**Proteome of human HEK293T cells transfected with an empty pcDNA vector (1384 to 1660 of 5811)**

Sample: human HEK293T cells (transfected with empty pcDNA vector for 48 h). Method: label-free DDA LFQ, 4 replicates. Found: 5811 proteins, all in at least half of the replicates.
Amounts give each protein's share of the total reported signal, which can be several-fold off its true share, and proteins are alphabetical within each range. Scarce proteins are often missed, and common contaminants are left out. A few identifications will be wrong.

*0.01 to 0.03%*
Gene	Accession
AAAS	Q9NRG9
ACTR1A	P61163
AIMP2	Q13155
AK4	P27144
AKAP8	O43823
AKAP8L	Q9ULX6
ALCAM	Q13740
ALDH5A1	P51649
ANKLE2	Q86XL3
AP3B1	O00203
ARF4	P18085
ARL6IP5	O75915
ARPC3	O15145
ARPC4	P59998
ATP13A1	Q9HD20
ATP5F1EP2/ATP5F1E	Q5VTU8
ATP5ME	P56385
ATP5MK	Q96IX5
ATP6AP1	Q15904
ATP6V0A1	Q93050
ATP6V0D1	P61421
ATXN10	Q9UBB4
BAG2	O95816
BAG6	P46379
BAZ2A	Q9UIF9
BCAT2	O15382
BCL2L13	Q9BXK5
BLMH	Q13867
BPNT1	O95861
BRD4	O60885
BTF3L4	Q96K17
CCDC51	Q96ER9
CD81	P60033
CD99	P14209
CDC40	O60508
CENPF	P49454
CEP170	Q5SW79
CFL2	Q9Y281
CHAF1A	Q13111
CHCHD4	Q8N4Q1
CHD1	O14646
CLIC4	Q9Y696
COPE	O14579
COPS2	P61201
COPS6	Q7L5N1
COPZ1	P61923
CPD	O75976
CRKL	P46109
CRTAP	O75718
CTR9	Q6PD62
CTSB	P07858
CTSC	P53634
CUL1	Q13616
CXADR	P78310
DAD1	P61803
DAG1	Q14118
DBT	P11182
DCAF13	Q9NV06
DCXR	Q7Z4W1
DDRGK1	Q96HY6
DDX20	Q9UHI6
DDX41	Q9UJV9
DDX51	Q8N8A6
DECR1	Q16698
DHX36	Q9H2U1
DHX37	Q8IY37
DIABLO	Q9NR28
DLG1	Q12959
DNAJC11	Q9NVH1
DNM1L	O00429
DPM1	O60762
DSTN	P60981
DTYMK	P23919
EARS2	Q5JPH6
EBP	Q15125
EDF1	O60869
EED	O75530
EEF1A2	Q05639
EEF1E1	O43324
EIF4E	P06730
EMC2	Q15006
ERAL1	O75616
ESD	P10768
ESF1	Q9H501
ETFDH	Q16134
EXOSC6	Q5RKV6
EXOSC7	Q15024
FAM120A	Q9NZB2
FASTKD2	Q9NYY8
FDPS	P14324
FLOT2	Q14254
FMR1	Q06787
GAA	P10253
GADD45GIP1	Q8TAE8
GAPVD1	Q14C86
GATAD2A	Q86YP4
GATAD2B	Q8WXI9
GGH	Q92820
GLRX5	Q86SX6
GNAI3	P08754
GOLIM4	O00461
GPS1	Q13098
GRB2	P62993
GTF3C2	Q8WUA4
H1-3	P16402
HAT1	O14929
HAX1	O00165
HBS1L	Q9Y450
HDAC1	Q13547
HELLS	Q9NRZ9
HEXA	P06865
HEXIM1	O94992
HINT2	Q9BX68
HMGA2	P52926
HMOX1	P09601
IBA57	Q5T440
IDH1	O75874
ILVBL	A1L0T0
INCENP	Q9NQS7
KIF23	Q02241
LAMB1	P07942
LEMD3	Q9Y2U8
MACF1	Q9UPN3
MAPK1	P28482
MAPRE2	Q15555
MAZ	P56270
METAP2	P50579
MFAP1	P55081
MLEC	Q14165
MRM3	Q9HC36
MRPL17	Q9NRX2
MRPL28	Q13084
MRPL3	P09001
MRPL40	Q9NQ50
MRPL43	Q8N983
MRPL44	Q9H9J2
MRPL46	Q9H2W6
MRPL47	Q9HD33
MRPS15	P82914
MRPS16	Q9Y3D3
MRPS17	Q9Y2R5
MRPS18A	Q9NVS2
MRPS26	Q9BYN8
MRPS30	Q9NP92
MRPS6	P82932
MRRF	Q96E11
MTA1	Q13330
MTCH1	Q9NZJ7
MTPAP	Q9NVV4
MTX1	Q13505
MYDGF	Q969H8
MYO1B	O43795
NAA50	Q9GZZ1
NAMPT	P43490
NDC1	Q9BTX1
NDRG1	Q92597
NDUFA3	O95167
NDUFAB1	O14561
NDUFS7	O75251
NFXL1	Q6ZNB6
NIPBL	Q6KC79
NMT1	P30419
NOL9	Q5SY16
NPLOC4	Q8TAT6
NT5DC2	Q9H857
NUCKS1	Q9H1E3
NUDT5	Q9UKK9
NUFIP2	Q7Z417
NUP88	Q99567
OSBP	P22059
OSBPL8	Q9BZF1
OXA1L	Q15070
PAF1	Q8N7H5
PCNP	Q8WW12
PDK3	Q15120
PFDN2	Q9UHV9
PICALM	Q13492
PIN1	Q13526
PIN4	Q9Y237
PLK1	P53350
PLOD1	Q02809
PLOD3	O60568
POLR1B	Q9H9Y6
POLR1C	O15160
POLR1G	O15446
PPAN	Q9NQ55
PPP1CC	P36873
PPP1R10	Q96QC0
PRP4K	Q13523
PRPF31	Q8WWY3
PRPS1	P60891
PSMD10	O75832
PSMD14	O00487
PTRH2	Q9Y3E5
RAB21	Q9UL25
RAI14	Q9P0K7
RAVER1	Q8IY67
RBM12	Q9NTZ6
RBM12B	Q8IXT5
RBM22	Q9NW64
REXO4	Q9GZR2
RFC1	P35251
RFC4	P35249
RFC5	P40937
RNF20	Q5VTR2
RPA3	P35244
RPL37A	P61513
RPL38	P63173
RPRD1A	Q96P16
RRP15	Q9Y3B9
RTF1	Q92541
RTN3	O95197
SBDS	Q9Y3A5
SCAF4	O95104
SCO1	O75880
SCO2	O43819
SDF4	Q9BRK5
SEC62	Q99442
SEH1L	Q96EE3
SEPTIN11	Q9NVA2
SGTA	O43765
SIN3A	Q96ST3
SLC39A14	Q15043
SLK	Q9H2G2
SMCHD1	A6NHR9
SMPD4	Q9NXE4
SNAP23	O00161
SNRPG/SNRPGP15	P62308
SRPK1	Q96SB4
STIM1	Q13586
STMN2	Q93045
STRBP	Q96SI9
STT3B	Q8TCJ2
STX4	Q12846
STXBP3	O00186
SURF4	O15260
TCF20	Q9UGU0
TES	Q9UGI8
TEX10	Q9NXF1
TFG	Q92734
TFIP11	Q9UBB9
THOC3	Q96J01
THOC5	Q13769
THOC6	Q86W42
TIMM9	Q9Y5J7
TM9SF2	Q99805
TMOD3	Q9NYL9
TOMM34	Q15785
TPD52L2	O43399
TPM4	P67936
TRIP12	Q14669
TSPAN6	O43657
TSR1	Q2NL82
TXLNA	P40222
TXNRD2	Q9NNW7
UBE2K	P61086
UBQLN1	Q9UMX0
UFD1	Q92890
UFL1	O94874
UNC45A	Q9H3U1
URB1	O60287
USP10	Q14694
UTP6	Q9NYH9
VBP1	P61758
VPS18	Q9P253
VPS26A	O75436
VTA1	Q9NP79
WDR5	P61964
WDR82	Q6UXN9
ZMYM4	Q5VZL5
ZNF207	O43670
ZNF512	Q96ME7

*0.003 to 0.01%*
Symbol	Protein id
ANP32E	Q9BTT0
FAM50A	Q14320
KGD4	P82909
TMEM214	Q6NUQ4
XAB2	Q9HCS7